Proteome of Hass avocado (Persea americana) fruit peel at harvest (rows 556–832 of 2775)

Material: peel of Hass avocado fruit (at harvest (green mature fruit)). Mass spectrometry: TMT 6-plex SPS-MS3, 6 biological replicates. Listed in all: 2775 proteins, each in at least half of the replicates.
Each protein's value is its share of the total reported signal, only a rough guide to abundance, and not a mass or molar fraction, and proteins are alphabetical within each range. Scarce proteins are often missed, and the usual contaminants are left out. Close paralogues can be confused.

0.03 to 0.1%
swissprot: Succinate dehydrogenase subunit 6, mitochondrial (PaChr10g03881-t1_3881)
swissprot: Thiamine thiazole synthase 1, chloroplastic (PaChr10g03922-t1_3922)
swissprot: Gamma carbonic anhydrase 1, mitochondrial (PaChr10g04100-t1_4100)
swissprot: Protein decapping 5 (PaChr10g04588-t1_4588)
swissprot: Isocitrate dehydrogenase (PaChr10g04614-t1_4614)
swissprot: Alpha-glucan water dikinase, chloroplastic (PaChr10g04649-t1_4649)
swissprot: Peroxidase 72 (PaChr10g04691-t1_4691)
swissprot: Acyl carrier protein 3, chloroplastic (PaChr10g04714-t1_4714)
swissprot: Cathepsin B-like protease 2 (PaChr10g04783-t1_4783)
mercator4v5.0: regulatory component *(HYPK) of NatA/NatE N-terminal acetylase complexes (PaChr10g04971-t1_4971)
uncharacterized protein LOC107485788 isoform X1 (PaChr11g05304-t1_5304)
swissprot: Tripeptidyl-peptidase 2 (PaChr11g05385-t1_5385)
swissprot: FT-interacting protein 3 (PaChr11g05397-t1_5397)
swissprot: Multiple organellar RNA editing factor 8, chloroplastic/mitochondrial (PaChr11g05463-t1_5463)
swissprot: Alpha-glucan phosphorylase, H isozyme (PaChr11g05551-t1_5551)
swissprot: Clathrin light chain 2 (PaChr11g05567-t1_5567)
swissprot: Methionine--tRNA ligase, cytoplasmic (PaChr11g05671-t1_5671)
swissprot: SKP1-like protein 20 (PaChr11g05825-t1_5825)
swissprot: Ubiquinol oxidase, mitochondrial (PaChr11g05937-t1_5937)
uncharacterized protein LOC107468652 (PaChr11g05966-t1_5966)
uncharacterized protein LOC129322304 (PaChr11g06262-t1_6262)
swissprot: Thioredoxin M-type, chloroplastic (PaChr11g06430-t1_6430)
swissprot: Alcohol dehydrogenase 1 (PaChr11g06464-t1_6464)
swissprot: Alcohol dehydrogenase 1 (PaChr11g06465-t1_6465)
uncharacterized protein LOC129310007 isoform X2 (PaChr11g06748-t1_6748)
mercator4v5.0: regulatory protein *(IF1) of ATP synthase activity (PaChr12g06969-t1_6969)
swissprot: Eukaryotic translation initiation factor 4B1 (PaChr12g07071-t1_7071)
swissprot: MA3 DOMAIN-CONTAINING TRANSLATION REGULATORY FACTOR 1 (PaChr12g07128-t1_7128)
swissprot: Proteasome subunit beta type-5 (PaChr12g07247-t1_7247)
swissprot: Probable glutathione peroxidase 2 (PaChr12g07265-t1_7265)
swissprot: 6,7-dimethyl-8-ribityllumazine synthase, chloroplastic (PaChr12g07368-t1_7368)
swissprot: Probable aquaporin PIP2-2 (PaChr12g07440-t1_7440)
swissprot: Plastid-lipid-associated protein 6, chloroplastic (PaChr12g07501-t1_7501)
swissprot: Cyanate hydratase (PaChr12g07557-t1_7557)
swissprot: Pyruvate decarboxylase 1 (PaChr12g07751-t1_7751)
swissprot: Malate dehydrogenase, chloroplastic (PaChr1g00030-t1_30)
swissprot: Protein DJ-1 homolog D (PaChr1g00243-t1_243)
swissprot: Basic transcription factor 3 (PaChr1g00246-t1_246)
swissprot: Cytochrome c (PaChr1g00350-t1_350)
swissprot: Ras-related protein RABA2a (PaChr1g00357-t1_357)
swissprot: Clathrin light chain 2 (PaChr1g00428-t1_428)
swissprot: Probable aldehyde dehydrogenase (PaChr1g00464-t1_464)
swissprot: ERBB-3 BINDING PROTEIN 1 (PaChr1g00494-t1_494)
swissprot: Alpha-soluble NSF attachment protein (PaChr1g00614-t1_614)
swissprot: Protein TIC110, chloroplastic (PaChr1g00633-t1_633)
swissprot: Hexokinase-2, chloroplastic (PaChr1g00893-t1_893)
swissprot: Probable 26S proteasome non-ATPase regulatory subunit 3 (PaChr1g00942-t1_942)
swissprot: Aconitate hydratase 1 (PaChr1g00956-t1_956)
swissprot: Peroxiredoxin Q, chloroplastic (PaChr1g01174-t1_1174)
swissprot: Oligouridylate-binding protein 1B (PaChr1g01191-t1_1191)
uncharacterized protein LOC105794091 (PaChr1g01338-t1_1338)
swissprot: Protein CURVATURE THYLAKOID 1A, chloroplastic (PaChr1g01359-t1_1359)
swissprot: Peptidyl-prolyl cis-trans isomerase FKBP62 (PaChr1g01631-t1_1631)
swissprot: Photosynthetic NDH subunit of lumenal location 5, chloroplastic (PaChr1g01748-t1_1748)
swissprot: Universal stress protein A-like protein (PaChr1g02236-t1_2236)
swissprot: Methyl-CpG-binding domain-containing protein 11 (PaChr1g02273-t1_2273)
swissprot: 26S proteasome non-ATPase regulatory subunit 6 (PaChr1g02360-t1_2360)
swissprot: Hydroxyacylglutathione hydrolase cytoplasmic (PaChr1g02538-t1_2538)
swissprot: 5-methyltetrahydropteroyltriglutamate--homocysteine methyltransferase 2 (PaChr1g03069-t1_3069)
uncharacterized protein LOC105792673 isoform X1 (PaChr1g03145-t1_3145)
swissprot: V-type proton ATPase subunit a3 (PaChr1g03516-t1_3516)
mercator4v5.0: component *(Mic60) of MICOS complex (PaChr2g08131-t1_8131)
uncharacterized protein LOC129893803 isoform X1 (PaChr2g08408-t1_8408)
swissprot: Syntaxin-71 (PaChr2g08476-t1_8476)
swissprot: Ras-related protein Rab7 (PaChr2g08583-t1_8583)
swissprot: Coatomer subunit gamma-2 (PaChr2g08585-t1_8585)
swissprot: Glycine-rich RNA-binding protein GRP1A (PaChr2g08612-t1_8612)
swissprot: Monothiol glutaredoxin-S15, mitochondrial (PaChr2g08639-t1_8639)
swissprot: Puromycin-sensitive aminopeptidase (PaChr2g08811-t1_8811)
uncharacterized protein LOC105772775 (PaChr2g08921-t1_8921)
swissprot: Photosystem I reaction center subunit II, chloroplastic (PaChr2g08932-t1_8932)
swissprot: DEAD-box ATP-dependent RNA helicase 37 (PaChr2g08970-t1_8970)
swissprot: PsbP domain-containing protein 3, chloroplastic (PaChr2g09050-t1_9050)
swissprot: Heat shock 70 kDa protein, mitochondrial (PaChr2g09068-t1_9068)
swissprot: Probable LL-diaminopimelate aminotransferase, chloroplastic (PaChr2g09117-t1_9117)
swissprot: Biotin carboxyl carrier protein of acetyl-CoA carboxylase 1, chloroplastic (PaChr2g09361-t1_9361)
swissprot: 3-hydroxyisobutyryl-CoA hydrolase-like protein 3, mitochondrial (PaChr2g09567-t1_9567)
swissprot: Probable lactoylglutathione lyase, chloroplastic (PaChr2g09784-t1_9784)
swissprot: Ribulose bisphosphate carboxylase small subunit, chloroplastic (PaChr2g09869-t1_9869)
swissprot: Vacuolar protein sorting-associated protein 32 homolog 1 (PaChr2g09891-t1_9891)
swissprot: Vacuolar protein sorting-associated protein 32 homolog 2 (PaChr2g09892-t1_9892)
swissprot: Mitochondrial dicarboxylate/tricarboxylate transporter DTC (PaChr2g10068-t1_10068)
swissprot: Cytochrome b-c1 complex subunit 7-2, mitochondrial (PaChr2g10081-t1_10081)
swissprot: T-complex protein 1 subunit delta (PaChr2g10215-t1_10215)
swissprot: 40S ribosomal protein S12 (PaChr2g10231-t1_10231)
swissprot: Probable mannitol dehydrogenase (PaChr2g10403-t1_10403)
swissprot: Protein SIEVE ELEMENT OCCLUSION B (PaChr2g10537-t1_10537)
swissprot: Thioredoxin F2, chloroplastic (PaChr2g10592-t1_10592)
uncharacterized protein LOC111908785 (PaChr2g11337-t1_11337)
swissprot: UBP1-associated protein 2A (PaChr3g11875-t1_11875)
swissprot: Proteasome subunit beta type-2-A (PaChr3g11961-t1_11961)
swissprot: Importin subunit alpha-1a (PaChr3g12491-t1_12491)
uncharacterized protein LOC105803044 isoform X3 (PaChr3g12597-t1_12597)
swissprot: Acyl carrier protein 1, chloroplastic (PaChr3g12638-t1_12638)
swissprot: UPF0603 protein Os05g0401100, chloroplastic (PaChr3g12687-t1_12687)
swissprot: Triosephosphate isomerase, cytosolic (PaChr3g12806-t1_12806)
swissprot: Heat shock protein 90-5, chloroplastic (PaChr3g12952-t1_12952)
swissprot: Probable UDP-arabinopyranose mutase 2 (PaChr3g13148-t1_13148)
swissprot: Biotin carboxyl carrier protein of acetyl-CoA carboxylase 1, chloroplastic (PaChr3g13206-t1_13206)
swissprot: UDP-glucose 6-dehydrogenase 5 (PaChr3g13211-t1_13211)
swissprot: Chaperone protein ClpB2, chloroplastic (PaChr3g13228-t1_13228)
swissprot: Prohibitin-6, mitochondrial (PaChr3g13594-t1_13594)
swissprot: 60S ribosomal protein L6 (PaChr3g13720-t1_13720)
swissprot: Proteasome subunit beta type-2-A (PaChr3g13874-t1_13874)
swissprot: Leucine aminopeptidase 2, chloroplastic (PaChr4g14425-t1_14425)
swissprot: Glutathione S-transferase F13 (PaChr4g14681-t1_14681)
swissprot: Probable glucan 1,3-alpha-glucosidase (PaChr4g15194-t1_15194)
swissprot: Cytochrome c oxidase subunit 6b-3 (PaChr4g15407-t1_15407)
swissprot: 60S ribosomal protein L13a-4 (PaChr4g15554-t1_15554)
swissprot: Citrate synthase, glyoxysomal (PaChr5g15744-t1_15744)
swissprot: Urease accessory protein G (PaChr5g15784-t1_15784)
swissprot: Acetolactate synthase small subunit 2, chloroplastic (PaChr5g15850-t1_15850)
swissprot: Protein disulfide isomerase-like 1-4 (PaChr5g16036-t1_16036)
swissprot: 4-hydroxy-3-methylbut-2-en-1-yl diphosphate synthase (ferredoxin), chloroplastic (PaChr5g16039-t1_16039)
swissprot: 40S ribosomal protein S4 (PaChr5g16203-t1_16203)
swissprot: Peroxiredoxin-2E-1, chloroplastic (PaChr5g16321-t1_16321)
swissprot: 6-phosphogluconate dehydrogenase, decarboxylating 2 (PaChr5g16424-t1_16424)
swissprot: Rho guanine nucleotide exchange factor 8 (PaChr5g16635-t1_16635)
swissprot: Aldehyde dehydrogenase family 2 member C4 (PaChr5g16719-t1_16719)
swissprot: Prohibitin-2, mitochondrial (PaChr5g16957-t1_16957)
swissprot: Clathrin interactor EPSIN 1 (PaChr5g17008-t1_17008)
swissprot: 60S ribosomal protein L7-4 (PaChr5g17086-t1_17086)
mercator4v5.0: component *(PFD1) of Prefoldin co-chaperone complex (PaChr5g17094-t1_17094)
swissprot: 40S ribosomal protein S25-4 (PaChr5g17440-t1_17440)
uncharacterized protein LOC105763651 (PaChr5g17511-t1_17511)
swissprot: Arginine--tRNA ligase, chloroplastic/mitochondrial (PaChr5g17633-t1_17633)
swissprot: Pantothenate kinase 2 (PaChr5g17841-t1_17841)
swissprot: Elongation factor 2 (PaChr5g17937-t1_17937)
swissprot: Obg-like ATPase 1 (PaChr5g17998-t1_17998)
swissprot: Anthranilate phosphoribosyltransferase, chloroplastic (PaChr5g18227-t1_18227)
swissprot: Ribulose bisphosphate carboxylase/oxygenase activase 1, chloroplastic (PaChr5g18281-t1_18281)
universal stress protein PHOS32-like (PaChr5g18307-t1_18307)
swissprot: 17.8 kDa class I heat shock protein (PaChr5g18310-t1_18310)
swissprot: 17.6 kDa class I heat shock protein (PaChr5g18311-t1_18311)
swissprot: Probable plastid-lipid-associated protein 3, chloroplastic (PaChr6g18538-t1_18538)
swissprot: Acyl-CoA-binding domain-containing protein 3 (PaChr6g18566-t1_18566)
swissprot: Probable cinnamyl alcohol dehydrogenase 1 (PaChr6g18766-t1_18766)
swissprot: PGR5-like protein 1A, chloroplastic (PaChr6g18868-t1_18868)
swissprot: 40S ribosomal protein S15 (PaChr6g18903-t1_18903)
swissprot: 40S ribosomal protein S13 (PaChr6g19066-t1_19066)
swissprot: Citrate synthase, glyoxysomal (PaChr6g19216-t1_19216)
swissprot: Plasma membrane-associated cation-binding protein 1 (PaChr6g19271-t1_19271)
swissprot: 26S proteasome non-ATPase regulatory subunit 14 homolog (PaChr6g19347-t1_19347)
uncharacterized protein LOC129312672 (PaChr6g19371-t1_19371)
swissprot: Probable carboxylesterase 8 (PaChr6g19508-t1_19508)
putative uridine kinase C227.14 isoform X2 (PaChr6g19540-t1_19540)
mercator4v5.0: SCSsister-clade calcium sensor (PaChr6g19548-t1_19548)
swissprot: Pyruvate kinase isozyme A, chloroplastic (PaChr6g19552-t1_19552)
swissprot: Pyruvate dehydrogenase E1 component subunit beta-3, chloroplastic (PaChr6g19585-t1_19585)
swissprot: (S)-2-hydroxy-acid oxidase GLO1 (PaChr6g19588-t1_19588)
swissprot: Eukaryotic translation initiation factor 3 subunit A (PaChr6g19725-t1_19725)
swissprot: Photosystem II 10 kDa polypeptide, chloroplastic (PaChr6g19729-t1_19729)
swissprot: Glyceraldehyde-3-phosphate dehydrogenase GAPCP2, chloroplastic (PaChr6g19864-t1_19864)
swissprot: NADPH-dependent alkenal/one oxidoreductase, chloroplastic (PaChr6g19986-t1_19986)
swissprot: Malate dehydrogenase, chloroplastic (PaChr7g20063-t1_20063)
swissprot: 60S ribosomal protein L13a-4 (PaChr7g20093-t1_20093)
swissprot: Serine carboxypeptidase II-2 (PaChr7g20433-t1_20433)
swissprot: Alpha-galactosidase 2 (PaChr7g20459-t1_20459)
mercator4v5.0: aureusidin synthase (PaChr7g20481-t1_20481)
swissprot: Protein disulfide-isomerase (PaChr7g20638-t1_20638)
swissprot: TOM1-like protein 3 (PaChr7g20653-t1_20653)
uncharacterized protein LOC129311555 (PaChr7g20688-t1_20688)
swissprot: Enolase 1, chloroplastic (PaChr7g20786-t1_20786)
swissprot: Protein MET1, chloroplastic (PaChr7g20976-t1_20976)
subtilisin-like protease SBT3.17 (PaChr7g21069-t1_21069)
swissprot: GrpE protein homolog 2, mitochondrial (PaChr7g21120-t1_21120)
swissprot: Thioredoxin O1, mitochondrial (PaChr7g21174-t1_21174)
swissprot: Glycine cleavage system H protein 2, mitochondrial (PaChr7g21196-t1_21196)
swissprot: NADH dehydrogenase [ubiquinone] 1 beta subcomplex subunit 9 (PaChr7g21421-t1_21421)
swissprot: Glycerate dehydrogenase HPR, peroxisomal (PaChr7g21532-t1_21532)
swissprot: Uncharacterized protein At2g37660, chloroplastic (PaChr7g21658-t1_21658)
swissprot: Uncharacterized protein At2g39795, mitochondrial (PaChr7g21713-t1_21713)
universal stress protein PHOS32-like (PaChr7g21749-t1_21749)
swissprot: 26S proteasome non-ATPase regulatory subunit 13 homolog B (PaChr8g21859-t1_21859)
swissprot: TOM1-like protein 1 (PaChr8g21867-t1_21867)
swissprot: Binding partner of ACD11 1 (PaChr8g21896-t1_21896)
swissprot: ATP-dependent Clp protease ATP-binding subunit CLPT1, chloroplastic (PaChr8g22197-t1_22197)
swissprot: Cytochrome b5 isoform E (PaChr8g22338-t1_22338)
swissprot: Dihydrolipoyl dehydrogenase 1, mitochondrial (PaChr8g22573-t1_22573)
swissprot: 40S ribosomal protein S10-3 (PaChr8g22867-t1_22867)
swissprot: Chaperone protein dnaJ A6 (PaChr8g23071-t1_23071)
swissprot: Glycine cleavage system H protein, mitochondrial (PaChr8g23110-t1_23110)
swissprot: Mitochondrial phosphate carrier protein 3, mitochondrial (PaChr8g23368-t1_23368)
swissprot: Dihydrolipoyllysine-residue succinyltransferase component of 2-oxoglutarate dehydrogenase complex 1, mitochondrial (PaChr8g23400-t1_23400)
swissprot: Cytochrome b5 (PaChr8g23742-t1_23742)
swissprot: 40S ribosomal protein S7 (PaChr9g24139-t1_24139)
swissprot: Elongation factor 1-delta 1 (PaChr9g24194-t1_24194)
swissprot: 26S proteasome non-ATPase regulatory subunit 4 homolog (PaChr9g24320-t1_24320)
PaChr9g24404-t1_24404
swissprot: ATP-citrate synthase beta chain protein 1 (PaChr9g24478-t1_24478)
swissprot: 26S proteasome regulatory subunit 6A homolog (PaChr9g24482-t1_24482)
swissprot: Beta-glucosidase 22 (PaChr9g24534-t1_24534)
swissprot: Uncharacterized protein At2g37660, chloroplastic (PaChr9g24698-t1_24698)
swissprot: 40S ribosomal protein S15a (PaChr9g24757-t1_24757)
swissprot: Protein disulfide-isomerase 5-1 (PaChr9g24825-t1_24825)
swissprot: Phenylalanine--tRNA ligase alpha subunit, cytoplasmic (PaChr9g24997-t1_24997)
uncharacterized protein LOC129869995 (PaChr9g25057-t1_25057)
swissprot: ATPase 10, plasma membrane-type (PaChr9g25111-t1_25111)
swissprot: 20 kDa chaperonin, chloroplastic (PaChr9g25178-t1_25178)
swissprot: Protein STRICTOSIDINE SYNTHASE-LIKE 4 (PaChr9g25197-t1_25197)
swissprot: Omega-amidase, chloroplastic (PaChr9g25229-t1_25229)
swissprot: Formate--tetrahydrofolate ligase (PaChr9g25258-t1_25258)
swissprot: 60S ribosomal protein L21-2 (PaChr9g25276-t1_25276)
swissprot: 1,2-dihydroxy-3-keto-5-methylthiopentene dioxygenase 2 (PaCtg0151g25828-t1_25828)
uncharacterized protein LOC129874766 (PaCtg0278g26370-t1_26370)
swissprot: Aminomethyltransferase, mitochondrial (PaCtg0298g26481-t1_26481)
swissprot: Thylakoid lumenal 29 kDa protein, chloroplastic (PaCtg0309g26616-t1_26616)
swissprot: Methylthioribose-1-phosphate isomerase (PaCtg0362g26856-t1_26856)
swissprot: Mitochondrial outer membrane protein porin of 36 kDa (PaCtg0434g27227-t1_27227)
swissprot: Cytochrome P450 94A1 (PaCtg0457g27367-t1_27367)
swissprot: Uridine 5'-monophosphate synthase (PaCtg0457g27383-t1_27383)
mercator4v5.0: E1 component of 2-oxoglutarate dehydrogenase complex & EC_1.2 oxidoreductase acting on aldehyde or oxo group of donor (PaCtg0482g27586-t1_27586)
swissprot: Glutelin type-D 1 (PaCtg0482g27601-t1_27601)
swissprot: 40S ribosomal protein S19-3 (PaCtg0484g27604-t1_27604)
swissprot: T-complex protein 1 subunit beta (PaCtg0555g28075-t1_28075)
swissprot: Peptidyl-prolyl cis-trans isomerase CYP18-2 (PaCtg0561g28123-t1_28123)
swissprot: 60S ribosomal protein L26-2 (PaCtg0575g28200-t1_28200)
swissprot: Succinate-semialdehyde dehydrogenase, mitochondrial (PaCtg0590g28292-t1_28292)
swissprot: Acylamino-acid-releasing enzyme 2 (PaCtg0661g28934-t1_28934)
swissprot: Serine/threonine-protein phosphatase 2A 65 kDa regulatory subunit A beta isoform (PaCtg0672g28998-t1_28998)
swissprot: Aspartate aminotransferase, chloroplastic (PaCtg0697g29166-t1_29166)
swissprot: Citrate synthase, mitochondrial (PaCtg0700g29188-t1_29188)
swissprot: TPR repeat-containing thioredoxin TDX (PaCtg0711g29291-t1_29291)
swissprot: Chloroplast envelope quinone oxidoreductase homolog (PaCtg0728g29417-t1_29417)
swissprot: Tubulin beta-8 chain (PaCtg0755g29651-t1_29651)
swissprot: F-box/LRR-repeat protein 17 (PaCtg0769g29763-t1_29763)
swissprot: DEAD-box ATP-dependent RNA helicase 15 (PaCtg0822g30042-t1_30042)
swissprot: Polyadenylate-binding protein 8 (PaCtg0840g30133-t1_30133)
swissprot: Probable serine protease EDA2 (PaCtg0865g30280-t1_30280)
swissprot: D-3-phosphoglycerate dehydrogenase 1, chloroplastic (PaCtg0875g30334-t1_30334)
swissprot: U2 small nuclear ribonucleoprotein A' (PaCtg0990g31041-t1_31041)
swissprot: Alcohol dehydrogenase class-3 (PaCtg0998g31070-t1_31070)
swissprot: Peptide-N(4)-(N-acetyl-beta-glucosaminyl)asparagine amidase (PaCtg1118g31748-t1_31748)
swissprot: Caffeoylshikimate esterase (PaCtg1127g31809-t1_31809)
swissprot: Ubiquitin receptor RAD23c (PaCtg1205g32285-t1_32285)
swissprot: Protein CURVATURE THYLAKOID 1A, chloroplastic (PaCtg1205g32289-t1_32289)
uncharacterized protein LOC105795001 (PaCtg1206g32295-t1_32295)
swissprot: Photosystem II repair protein PSB27-H1, chloroplastic (PaCtg1215g32336-t1_32336)
swissprot: Coatomer subunit alpha-1 (PaCtg1215g32338-t1_32338)
swissprot: Photosystem I reaction center subunit N, chloroplastic (PaCtg1255g32555-t1_32555)
swissprot: Cyclase-associated protein 1 (PaCtg1334g32998-t1_32998)
swissprot: 60S ribosomal protein L7-4 (PaCtg1351g33104-t1_33104)
swissprot: 3-isopropylmalate dehydrogenase, chloroplastic (PaCtg1355g33128-t1_33128)
swissprot: NADP-dependent D-sorbitol-6-phosphate dehydrogenase (PaCtg1425g33533-t1_33533)
swissprot: Eukaryotic translation initiation factor isoform 4G-1 (PaCtg1438g33601-t1_33601)
swissprot: Hypersensitive-induced response protein-like protein 1 (PaCtg1559g34158-t1_34158)
swissprot: Ras-related protein RIC2 (PaCtg1711g34849-t1_34849)
swissprot: Importin subunit alpha-1a (PaCtg1712g34863-t1_34863)
swissprot: Probable NADH dehydrogenase [ubiquinone] 1 alpha subcomplex subunit 5, mitochondrial (PaCtg2070g36206-t1_36206)
swissprot: NADH dehydrogenase [ubiquinone] iron-sulfur protein 1, mitochondrial (PaCtg2096g36310-t1_36310)
swissprot: Thioredoxin-like protein Clot (PaCtg2098g36318-t1_36318)
swissprot: Probable glutamate carboxypeptidase LAMP1 (PaCtg2099g36323-t1_36323)
swissprot: 26S proteasome non-ATPase regulatory subunit 8 homolog A (PaCtg2153g36526-t1_36526)
swissprot: PsbP-like protein 1, chloroplastic (PaCtg2217g36711-t1_36711)
swissprot: protein SLOW GREEN 1, chloroplastic (PaCtg2256g36825-t1_36825)
swissprot: Protein LONG AFTER FAR-RED 3 (PaCtg2409g37268-t1_37268)
swissprot: Basic blue protein (PaCtg2433g37330-t1_37330)
swissprot: Protein FLX-like 3 (PaCtg2588g37684-t1_37684)
swissprot: Thiosulfate/3-mercaptopyruvate sulfurtransferase 1, mitochondrial (PaCtg2630g37766-t1_37766)
swissprot: Ras-related protein Rab7 (PaCtg2665g37867-t1_37867)
swissprot: (DL)-glycerol-3-phosphatase 1, mitochondrial (PaCtg2706g37968-t1_37968)
swissprot: 60S acidic ribosomal protein P0 (PaCtg2722g38018-t1_38018)
swissprot: 60S ribosomal protein L17-2 (PaCtg3033g38710-t1_38710)
swissprot: Ribosome-recycling factor, chloroplastic (PaCtg3076g38798-t1_38798)
swissprot: SKP1-like protein 1B (PaCtg3137g38942-t1_38942)
swissprot: MA3 DOMAIN-CONTAINING TRANSLATION REGULATORY FACTOR 1 (PaCtg3169g39006-t1_39006)
swissprot: ATP-dependent 6-phosphofructokinase 3 (PaCtg3564g39814-t1_39814)
swissprot: 60S ribosomal protein L10a (PaCtg3799g40228-t1_40228)
swissprot: Heterogeneous nuclear ribonucleoprotein 1 (PaCtg3941g40437-t1_40437)
swissprot: DnaJ protein homolog (PaCtg4048g40596-t1_40596)
swissprot: Heat shock protein 81-1 (PaCtg4171g40770-t1_40770)
swissprot: Ubiquitin-conjugating enzyme E2 variant 1D (PaCtg4235g40882-t1_40882)
swissprot: NADP-dependent D-sorbitol-6-phosphate dehydrogenase (PaCtg4668g41468-t1_41468)
swissprot: Glycine--tRNA ligase, mitochondrial 1 (PaCtg4696g41507-t1_41507)
swissprot: Malate dehydrogenase (PaCtg4696g41508-t1_41508)
swissprot: Basic transcription factor 3 (PaCtg5190g42092-t1_42092)
swissprot: Isoaspartyl peptidase/L-asparaginase 1 (PaCtg5725g42573-t1_42573)